**nspC (Carboxynorspermidine/carboxyspermidine decarboxylase), Bordetella pertussis [Q7VZY7]**

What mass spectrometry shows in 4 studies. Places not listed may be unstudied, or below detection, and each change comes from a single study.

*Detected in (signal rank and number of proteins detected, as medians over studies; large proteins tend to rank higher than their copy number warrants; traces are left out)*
* cultured cells — #710 of 1500 (4 studies, 340 to 950)

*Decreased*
* Bordetella pertussis Tohama I cultured in Steiner-Scholte medium | hfq deletion vs wild type, both in iron-depleted medium | 2.6x (n=4)
* Bordetella pertussis Tohama I cultured in Steiner-Scholte medium | iron-depleted vs iron-replete medium, hfq mutant | 3.6x (n=4)